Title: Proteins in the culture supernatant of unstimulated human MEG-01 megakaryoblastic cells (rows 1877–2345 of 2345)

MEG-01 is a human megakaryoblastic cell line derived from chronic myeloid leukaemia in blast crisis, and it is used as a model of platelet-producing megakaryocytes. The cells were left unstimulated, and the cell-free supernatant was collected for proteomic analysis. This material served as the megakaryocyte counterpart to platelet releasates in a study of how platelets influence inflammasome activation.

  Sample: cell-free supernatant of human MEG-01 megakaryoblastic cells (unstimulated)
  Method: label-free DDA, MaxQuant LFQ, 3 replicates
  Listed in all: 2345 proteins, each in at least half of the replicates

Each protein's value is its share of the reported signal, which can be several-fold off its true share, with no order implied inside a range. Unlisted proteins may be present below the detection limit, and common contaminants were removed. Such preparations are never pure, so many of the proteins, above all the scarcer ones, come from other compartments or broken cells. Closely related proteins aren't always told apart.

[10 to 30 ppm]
gene,protein_id,usual_location
AAMDC,Q9H7C9,cytoplasm
ABCF3,Q9NUQ8,
ABL1,P00519,cytoplasm and cytoskeleton
ABRAXAS2,Q15018,cytoplasm and nucleus
ACBD3,Q9H3P7,Golgi and mitochondrion
ACOT13,Q9NPJ3,cytoplasm and cytosol
ACSL4,O60488,mitochondrion and peroxisome
ADI1,Q9BV57,cytoplasm and nucleus
AGFG1,P52594,nucleus and cytoplasmic vesicle
AKAP8,O43823,nucleus and nucleolus
AKT1,P31749,cytoplasm and nucleus
AKT2,P31751,cytoplasm and nucleus
ALDH7A1,P49419,cytoplasm and cytosol
ANKFY1,Q9P2R3,cytoplasm and endosome membrane
ANKRD17,O75179,cytoplasm and nucleus
ANXA6,P08133,cytoplasm and melanosome
AP1S1,P61966,Golgi and cytoplasmic vesicle membrane
AP2A2,O94973,cell membrane and membrane
AP3D1,O14617,cytoplasm and Golgi
APBB1IP,Q7Z5R6,cell membrane and cell projection
ARFIP1,P53367,Golgi
ARID1A,O14497,nucleus
ARPP19,P56211,cytoplasm
ATG3,Q9NT62,cytoplasm
ATG4B,Q9Y4P1,cytoplasm and cytosol
ATP5PF,P18859,mitochondrion
ATP5PO,P48047,mitochondrion
ATP6AP1,Q15904,endoplasmic reticulum and cytoplasmic vesicle
ATP6V1F,Q16864,cytoplasmic vesicle and secretory vesicle
ATXN7L3B,Q96GX2,cytoplasm
BACC1,Q8IXM2,nucleus
BAG3,O95817,nucleus and cytoplasm
BAG5,Q9UL15,
BAIAP2,Q9UQB8,cytoplasm and membrane
BCL2L13,Q9BXK5,mitochondrion and nucleus
BRAT1,Q6PJG6,nucleus and cytoplasm
BRCC3,P46736,nucleus and cytoplasm
BRIX1,Q8TDN6,nucleus and nucleolus
C11orf98,E9PRG8,
C12orf57,Q99622,cytoplasm
C9orf78,Q9NZ63,nucleus and chromosome
CACNA2D1,P54289,membrane and cell membrane
CALD1,Q05682,cytoplasm and cytoskeleton
CCDC12,Q8WUD4,
CCDC43,Q96MW1,
CCDC50,Q8IVM0,cytoplasm
CCNK,O75909,nucleus
CCS,O14618,cytoplasm
CDK11A/CDK11B,Q9UQ88,cytoplasm and nucleus
CDK5,Q00535,cytoplasm and nucleus
CDK6,Q00534,cytoplasm and nucleus
CDK9,P50750,nucleus and cytoplasm
CELF2,O95319,nucleus and cytoplasm
CFAP298,P57076,cytoplasm and cytoskeleton
CFB,P00751,secreted and cell surface
CHCHD2/CHCHD2P9,Q9Y6H1,nucleus and mitochondrion
CHMP5,Q9NZZ3,cytoplasm and cytosol
CHRAC1,Q9NRG0,nucleus
CNOT7,Q9UIV1,nucleus and cytoplasm
CNOT9,Q92600,nucleus and cytoplasm
COA7,Q96BR5,mitochondrion
COASY,Q13057,cytoplasm and mitochondrion
COMMD3,Q9UBI1,cytoplasm and nucleus
COPG2,Q9UBF2,cytoplasm and cytosol
COPS8,Q99627,cytoplasm and nucleus
COX5A,P20674,mitochondrion
CPA4,Q9UI42,secreted
CPSF4,O95639,nucleus
CRBN,Q96SW2,cytoplasm and nucleus
CREB1/ATF1,P16220,nucleus
CRK,P46108,cytoplasm and cell membrane
CRPPA,A4D126,cytoplasm and cytosol
CSTF2T,Q9H0L4,nucleus
CTSA,P10619,lysosome
CUL4B,Q13620,cytoplasm and nucleus
CWC27,Q6UX04,nucleus
DBR1,Q9UK59,nucleus
DCAF1,Q9Y4B6,cytoplasm and nucleus
DCP1A,Q9NPI6,cytoplasm and p-body
DCTD,P32321,
DDOST,P39656,endoplasmic reticulum
DDRGK1,Q96HY6,endoplasmic reticulum
DDX18,Q9NVP1,nucleus and nucleolus
DDX49,Q9Y6V7,nucleus and nucleolus
DHX38,Q92620,nucleus
DIMT1,Q9UNQ2,nucleus and nucleoplasm
DLAT,P10515,mitochondrion
DNAJA4,Q8WW22,membrane
DNAJB6,O75190,cytoplasm and perinuclear region
DNAJC6,O75061,cytoplasmic vesicle and clathrin-coated vesicle
DNTTIP2,Q5QJE6,nucleus and nucleolus
DOK2,O60496,
DPP9,Q86TI2,cytoplasm and cytosol
DUSP23,Q9BVJ7,cytoplasm and cytosol
DYNLT1,P63172,Golgi and cytoplasm
DYRK1A/DYRK1B,Q13627,nucleus
EDC3,Q96F86,cytoplasm and p-body
EFL1,Q7Z2Z2,
EGFR,P00533,cell membrane and endoplasmic reticulum
EIF2B4,A0A087WTA5,
EIPR1,Q53HC9,Golgi
EMD,P50402,nucleus
EPHB4,P54760,cell membrane
EPN1,Q9Y6I3,cytoplasm and cell membrane
EXOSC5,Q9NQT4,nucleus and nucleolus
EXOSC8,Q96B26,cytoplasm and nucleus
F13A1,P00488,cytoplasm and secreted
FHL2,Q14192,cytoplasm and nucleus
FKBP10,Q96AY3,endoplasmic reticulum
FMR1,Q06787,cytoplasm and cytoplasmic ribonucleoprotein granule
FTO,Q9C0B1,nucleus and cytoplasm
FTSJ3,Q8IY81,nucleus and nucleolus
GABARAP/GABARAPL1,O95166,cytoplasmic vesicle and autophagosome membrane
GAL,P22466,secreted
GAPVD1,Q14C86,membrane and endosome
GBP2,P32456,cytoplasmic vesicle membrane and Golgi
GEMIN2,O14893,nucleus and gem
GIT1,Q9Y2X7,cytoplasm and synapse
GLRX5,Q86SX6,mitochondrion
GM2A,P17900,lysosome
GMFB,P60984,
GNAI3,P08754,cytoplasm and cell membrane
GNPDA2,Q8TDQ7,cytoplasm
GOPC,Q9HD26,cytoplasm and Golgi
GPHN,Q9NQX3,postsynaptic cell membrane and cell membrane
GRHPR,Q9UBQ7,
HDAC1,Q13547,nucleus
HDDC2,Q7Z4H3,
HDGFL3,Q9Y3E1,nucleus
HEBP1,Q9NRV9,cytoplasm
HMG20A,Q9NP66,nucleus
HNRNPH2,P55795,nucleus and nucleoplasm
HPDL,Q96IR7,mitochondrion
HSD17B12,Q53GQ0,endoplasmic reticulum
HSF1,Q00613,nucleus and cytoplasm
IARS2,Q9NSE4,mitochondrion
IDH2,P48735,mitochondrion
IFT25,Q9Y547,cell projection and cilium
IKBKG,Q9Y6K9,cytoplasm and nucleus
IKZF1,Q13422,nucleus and cytoplasm
INF2,Q27J81,cytoplasm and perinuclear region
INPP5D,Q92835,cytoplasm and cell membrane
ITGA5,P08648,cell membrane and cell junction
IVD,P26440,mitochondrion
KIF2C,Q99661,cytoplasm and cytoskeleton
KRR1,Q13601,nucleus and nucleolus
LACTB2,Q53H82,mitochondrion
LAMC1,P11047,secreted and extracellular space
LAMTOR5,O43504,lysosome and cytoplasm
LCMT1,Q9UIC8,
LYPLAL1,Q5VWZ2,cytoplasm and cytosol
MAGEA1,P43355,cytoplasm and nucleus
MAK16,Q9BXY0,nucleus and nucleolus
MBD3,O95983,nucleus and chromosome
MBOAT7,Q96N66,endoplasmic reticulum
MCCC2,Q9HCC0,mitochondrion
MCRIP1,C9JLW8,nucleus and cytoplasm
MDN1,Q9NU22,nucleus and nucleolus
MKI67,P46013,chromosome and nucleus
MLEC,Q14165,endoplasmic reticulum
MPI,P34949,cytoplasm
MSH2,P43246,nucleus and chromosome
MSH6,P52701,nucleus and chromosome
MT-CO2,P00403,mitochondrion
MTHFD2,P13995,mitochondrion
MTHFS,P49914,cytoplasm
MVD,P53602,cytoplasm
MVP,Q14764,cytoplasm and nucleus
MYLK,Q15746,cytoplasm and cell projection
NBEAL2,Q6ZNJ1,endoplasmic reticulum
NBL1,P41271,secreted
NBN,O60934,nucleus and chromosome
NCAPH,Q15003,nucleus and cytoplasm
NCCRP1,Q6ZVX7,cytoplasm
NCDN,Q9UBB6,cytoplasm and cytosol
NECAP2,Q9NVZ3,cytoplasmic vesicle and clathrin-coated vesicle membrane
NFIA,Q12857,nucleus
NHP2,Q9NX24,nucleus and nucleolus
NIT1,Q86X76,mitochondrion and cytoplasm
NMD3,Q96D46,cytoplasm and nucleus
NOL11,Q9H8H0,nucleus and nucleolus
NOP53,Q9NZM5,nucleus and nucleolus
NUDT1,P36639,cytoplasm and cytosol
NUDT19,A8MXV4,peroxisome
NUP43,Q8NFH3,chromosome and centromere
NUP62,P37198,nucleus and nuclear pore complex
NUP98,P52948,nucleus and nuclear pore complex
OSTF1,Q92882,cytoplasm
PAF1,Q8N7H5,nucleus
PDCD4,Q53EL6,nucleus and cytoplasm
PDCL3,Q9H2J4,cytoplasm and perinuclear region
PDGFD,Q9GZP0,secreted
PDIA5,Q14554,endoplasmic reticulum
PDXDC1,Q6P996,
PELP1,Q8IZL8,nucleus and nucleolus
PITRM1,Q5JRX3,mitochondrion
PLCB3,Q01970,cytoplasm and membrane
PLEKHF2,Q9H8W4,early endosome membrane and endoplasmic reticulum
POLDIP3,Q9BY77,nucleus and cytoplasm
POLE3,Q9NRF9,nucleus
POLR1B,Q9H9Y6,nucleus and nucleolus
POLR2D,O15514,nucleus
POP1,Q99575,nucleus and nucleolus
PPP1R11,O60927,
PPP2R5C,Q13362,nucleus and chromosome
PRDX2,P32119,cytoplasm
PRKAA1,Q13131,cytoplasm and nucleus
PRKAG1,P54619,
PRKCD,Q05655,cytoplasm and perinuclear region
PRMT6,Q96LA8,nucleus
PRPF38A,Q8NAV1,nucleus
PRPSAP1,Q14558,
PRUNE1,Q86TP1,cytoplasm and nucleus
PSMD9,O00233,
PSME3IP1,Q9GZU8,nucleus
PSME4,Q14997,cytoplasm and cytosol
PSMG3,Q9BT73,
PTBP3,O95758,
PTPN2,P17706,endoplasmic reticulum and nucleus
PTPRG,P23470,membrane
PURB,Q96QR8,nucleus
PUS1,Q9Y606,mitochondrion and nucleus
PYCR1,P32322,mitochondrion
RAB3GAP1,Q15042,cytoplasm and endoplasmic reticulum
RAB3GAP2,Q9H2M9,cytoplasm and endoplasmic reticulum
RAB5B,P61020,cell membrane and early endosome membrane
RABEP1,Q15276,cytoplasm and early endosome
RABL6,Q3YEC7,cytoplasm and nucleus
RAMAC,Q9BTL3,nucleus
RBBP9,O75884,
RBM12B,Q8IXT5,
RBM15,Q96T37,nucleus and nucleoplasm
RBM22,Q9NW64,nucleus and cytoplasm
RBMXL1,Q96E39,nucleus
RELN,P78509,secreted and extracellular space
RIDA,P52758,cytoplasm and nucleus
RIOK1,Q9BRS2,cytoplasm and cytosol
RIOX2,Q8IUF8,nucleus and nucleolus
RP2,O75695,cell membrane and cell projection
RPF2,Q9H7B2,nucleus and nucleolus
RPS6KA1,Q15418,nucleus and cytoplasm
RPTOR,Q8N122,lysosome and cytoplasm
RRAGC/RRAGD,Q9HB90,cytoplasm and nucleus
RRP12,Q5JTH9,nucleus and nucleolus
RTF1,Q92541,nucleus and nucleoplasm
SACM1L,Q9NTJ5,endoplasmic reticulum and Golgi
SAMHD1,Q9Y3Z3,nucleus and chromosome
SBNO1,A3KN83,nucleus
SCLY,Q96I15,cytoplasm and cytosol
SEC24A,O95486,cytoplasmic vesicle and copii-coated vesicle membrane
SEC24D,O94855,cytoplasmic vesicle and copii-coated vesicle membrane
SEH1L,Q96EE3,chromosome and centromere
SELENOH,Q8IZQ5,
SERPINB8,P50452,cytoplasm
SHC1,P29353,cytoplasm and cell junction
SKIC2,Q15477,nucleus and cytoplasm
SLC2A3/SLC2A14,P11169,cell membrane and perikaryon
SMARCE1,Q969G3,nucleus
SMC5,Q8IY18,nucleus and chromosome
SMNDC1,O75940,nucleus and cajal body
SMYD5,Q6GMV2,cytoplasm
SNF8,Q96H20,cytoplasm and endosome membrane
SNX12,Q9UMY4,membrane
SREK1,Q8WXA9,nucleus
SRPRB,Q9Y5M8,endoplasmic reticulum
SRSF10/SRSF12,O75494,nucleus and cytoplasm
SSBP3,Q9BWW4,nucleus
SSU72,Q9NP77,nucleus and cytoplasm
STAG2,Q8N3U4,nucleus and chromosome
STAMBP,O95630,nucleus and membrane
STAT6,P42226,cytoplasm and nucleus
STC2,O76061,secreted
STK10,O94804,cell membrane
STK38,Q15208,nucleus and cytoplasm
STON2,Q8WXE9,cytoplasm and membrane
SUCLG1,P53597,mitochondrion
SURF4,O15260,endoplasmic reticulum and Golgi
SYAP1,Q96A49,cytoplasm and perinuclear region
TACC3,Q9Y6A5,cytoplasm and cytoskeleton
TBC1D15,Q8TC07,cytoplasm
TBCC,Q15814,cytoplasm
THG1L,Q9NWX6,cytoplasm and mitochondrion
THOC1,Q96FV9,nucleus and nucleoplasm
THOC2,Q8NI27,nucleus and cytoplasm
THOC6,Q86W42,nucleus
THYN1,Q9P016,nucleus
TIMM8B,Q9Y5J9,mitochondrion
TIMM9,Q9Y5J7,mitochondrion
TIMP3,P35625,secreted and extracellular space
TLE3,Q04726,nucleus
TMA16,Q96EY4,nucleus
TMED10,Q5E971,endoplasmic reticulum and Golgi
TOMM34,Q15785,cytoplasm and mitochondrion
TPD52,P55327,
TPRKB,Q9Y3C4,cytoplasm and cytosol
TPX2,Q9ULW0,nucleus and cytoplasm
TRAPPC4,Q9Y296,postsynaptic cell membrane and Golgi
TRIP12,Q14669,nucleus and nucleoplasm
TRMT5,Q32P41,mitochondrion and nucleus
TTC27,Q6P3X3,
TUBB1,Q9H4B7,cytoplasm and cytoskeleton
TWF1,Q12792,cytoplasm and cytoskeleton
TXNDC9,O14530,cytoplasm and nucleus
UBA5,Q9GZZ9,cytoplasm and nucleus
UBAP2,Q5T6F2,nucleus and chromosome
UBR5,O95071,nucleus and cytoplasm
UCK2,Q9BZX2,
UPF2,Q9HAU5,cytoplasm and perinuclear region
USP8,P40818,cytoplasm and nucleus
UTP14A,Q9BVJ6,nucleus and nucleolus
VAMP8,Q9BV40,lysosome and early endosome membrane
VCPIP1,Q96JH7,nucleus and cytoplasm
VPS33B,Q9H267,late endosome membrane and lysosome
VPS37B,Q9H9H4,late endosome membrane
VPS4A,Q9UN37,late endosome membrane and midbody
VWF,P04275,secreted and extracellular space
WAS,P42768,cytoplasm and cytoskeleton
WASF2,Q9Y6W5,cytoplasm and cytoskeleton
WDR18,Q9BV38,nucleus and nucleolus
WDR33,Q9C0J8,nucleus
WDR48,Q8TAF3,nucleus and cytoplasm
WDR6,Q9NNW5,cytoplasm
WDR74,Q6RFH5,nucleus and nucleolus
WNK1,Q9H4A3,cytoplasm and nucleus
XPO4,Q9C0E2,cytoplasm and nucleus
YTHDC1,Q96MU7,nucleus
ZC3H18,Q86VM9,nucleus
ZCCHC3,Q9NUD5,cytoplasm
ZFAND6,Q6FIF0,cytoplasm
ZMAT2,Q96NC0,nucleus
ZNF598,Q86UK7,cytoplasm and cytosol
ZNF787,Q6DD87,nucleus

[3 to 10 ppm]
gene_name,accession,usual_location
AAR2,Q9Y312,
ADA,P00813,cell membrane and cell junction
AFG2A,Q8NB90,cytoplasm and mitochondrion
AIDA,Q96BJ3,
ALDH1B1,P30837,mitochondrion
ANKMY2,Q8IV38,cell projection and cilium
ANKRD28,O15084,nucleus and nucleoplasm
AP3M1,Q9Y2T2,Golgi and cytoplasmic vesicle membrane
ARG2,P78540,mitochondrion
ARHGEF7,Q14155,cell junction and focal adhesion
ARL2,P36404,mitochondrion and cytoplasm
ARL6IP5,O75915,endoplasmic reticulum and cell membrane
ASCC2,Q9H1I8,nucleus
ATP2A3,Q93084,nucleus and endoplasmic reticulum
ATP6V1D,Q9Y5K8,membrane and cytoplasmic vesicle
ATRN,O75882,cell membrane and secreted
BCL10,O95999,cytoplasm and perinuclear region
C3,P01024,secreted and cell surface
C5orf22,Q49AR2,
CALB2,P22676,synapse and cell projection
CD33,P20138,cell membrane and peroxisome
CD36,P16671,cell membrane and membrane raft
CDC16,Q13042,cytoplasm and cytoskeleton
CDK12,Q9NYV4,nucleus
CHD1,O14646,nucleus and cytoplasm
CLASP1,Q7Z460,cytoplasm and cytoskeleton
COIL,P38432,nucleus and cajal body
CRYZL1,O95825,early endosome
CTNND1,O60716,cell junction and adherens junction
DHX8,Q14562,nucleus
DIAPH2,O60879,cytoplasm and cytosol
DNAAF5,Q86Y56,cytoplasm and dynein axonemal particle
DPH1,Q9BZG8,nucleus and cytoplasm
EHD2,Q9NZN4,cell membrane and membrane
EHD4,Q9H223,early endosome membrane and recycling endosome membrane
ELP1,O95163,cytoplasm and nucleus
ELP3,Q9H9T3,cytoplasm and nucleus
EXOSC1,Q9Y3B2,nucleus and nucleolus
FADD,Q13158,cytoplasm
FAHD1,Q6P587,mitochondrion and cytoplasm
FAM98A,Q8NCA5,
FANCI,Q9NVI1,nucleus and cytoplasm
FDFT1,P37268,endoplasmic reticulum
FIP1L1,Q6UN15,nucleus
FKBP8,Q14318,mitochondrion
GFM1,Q96RP9,mitochondrion
GGA1,Q9UJY5,Golgi and endosome membrane
GNS,P15586,lysosome
GPN1,Q9HCN4,cytoplasm and nucleus
GRK6,P43250,membrane
GSDME,O60443,cell membrane and cytoplasm
GTF2A1,P52655,nucleus
GTPBP1,O00178,cytoplasm
HEATR3,Q7Z4Q2,
HINT2,Q9BX68,mitochondrion
INPPL1,O15357,cytoplasm and cytosol
IRF3,Q14653,cytoplasm and nucleus
ITGA2B,P08514,membrane
JMJD6,Q6NYC1,nucleus and nucleoplasm
KYNU,Q16719,cytoplasm and cytosol
LIG3,P49916,mitochondrion and nucleus
LLPH,Q9BRT6,nucleus and nucleolus
LXN,Q9BS40,cytoplasm
LZTFL1,Q9NQ48,cytoplasm
MAP1LC3B/MAP1LC3B2/MAP1LC3A,Q9GZQ8,cytoplasmic vesicle and autophagosome membrane
MAP2K2,P36507,cytoplasm and membrane
MAP3K7,O43318,cytoplasm and cell membrane
MED20,Q9H944,nucleus
MED23,Q9ULK4,nucleus
MSTO1,Q9BUK6,mitochondrion and cytoplasm
MVK,Q03426,cytoplasm and peroxisome
NENF,Q9UMX5,secreted and extracellular space
NFE2,Q16621,nucleus and pml body
NGLY1,Q96IV0,cytoplasm
NIBAN1,Q9BZQ8,cytoplasm and membrane
NOB1,Q9ULX3,nucleus
NOC3L,Q8WTT2,nucleus and nucleolus
NOMO1/NOMO3/NOMO2,Q15155,endoplasmic reticulum
NOP14,P78316,nucleus and nucleolus
NUDT16,Q96DE0,nucleus and nucleoplasm
NUF2,Q9BZD4,nucleus and chromosome
OSBPL9,Q96SU4,late endosome membrane and Golgi
PALS2,Q9NZW5,membrane
PANK4,Q9NVE7,cytoplasm
PAXX,Q9BUH6,nucleus and chromosome
PDCD2L,Q9BRP1,
PDPR,Q8NCN5,mitochondrion
PDS5B,Q9NTI5,nucleus
PGM2L1,Q6PCE3,cytoplasm and cytosol
PLCG2,P16885,membrane raft
PLK1,P53350,nucleus and chromosome
POFUT1,Q9H488,endoplasmic reticulum
POLR1A,O95602,nucleus and nucleolus
POLR2L,P62875,nucleus and nucleolus
POLR3D,P05423,nucleus
PPBP,P02775,secreted
PPIC,Q08E11,cytoplasm
PPP2R1B,P30154,
PPP4C,P60510,cytoplasm and nucleus
PPP4R1,Q8TF05,
PPP4R3A,Q6IN85,cytoplasm and cytoskeleton
PRPF39,Q86UA1,nucleus
PRRC1,Q96M27,Golgi and cytoplasm
PYCR2,Q96C36,cytoplasm and mitochondrion
RABIF,P47224,
RB1,P06400,nucleus and cytoplasm
RBM42,Q9BTD8,nucleus and cytoplasm
RNF2,Q99496,nucleus and cytoplasm
RPL7L1,Q6DKI1,
RPP30,P78346,nucleus and nucleolus
RWDD1,Q9H446,
SAAL1,Q96ER3,nucleus
SPG21,Q9NZD8,cytoplasm and cytosol
SYPL1,C9JYN0,
TBC1D23,Q9NUY8,Golgi and cytoplasmic vesicle
TDP2,O95551,nucleus and pml body
TFCP2,Q12800,nucleus
TIA1,P31483,nucleus and cytoplasm
TIMM44,O43615,mitochondrion
UBR1,Q8IWV7,cytoplasm and cytosol
UGDH,O60701,
USP24,Q9UPU5,
USP4,Q13107,cytoplasm and nucleus
VAV3,Q9UKW4,
VIRMA,Q69YN4,nucleus and nucleoplasm
VPS16,Q9H269,late endosome membrane and lysosome
VPS18,Q9P253,late endosome membrane and lysosome
VPS33A,Q96AX1,cytoplasmic vesicle and late endosome membrane
ZFAND1,Q8TCF1,cytoplasm and stress granule

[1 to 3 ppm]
gene,accession,usual_location
C4A,P0C0L4,secreted and synapse
CAPN7,Q9Y6W3,nucleus
CCDC97,Q96F63,nucleus
LTBP1,Q14766,secreted and extracellular space
MED15,Q96RN5,cytoplasm and nucleus
NID1,P14543,secreted and extracellular space
VIPAS39,Q9H9C1,cytoplasm and cytoplasmic vesicle
ZNG1A/ZNG1B,Q9BRT8,nucleus